zgc:77077 (15-hydroxyprostaglandin dehydrogenase [NAD(+)]) in Danio rerio [F1QBQ6]

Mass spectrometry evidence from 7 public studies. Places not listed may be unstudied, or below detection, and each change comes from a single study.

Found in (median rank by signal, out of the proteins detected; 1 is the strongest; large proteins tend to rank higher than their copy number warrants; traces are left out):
  gastrointestinal tract	no. 540 of 1700 (1 study)
  liver	no. 980 of 3000 (2 studies, 390 to 1600)
  embryo	no. 3200 of 7700 (1 study)
  larval trunk	no. 3100 of 5700 (1 study)
  sperm	no. 3300 of 4700 (1 study)
  PAC2 cells	no. 4100 of 6400 (1 study)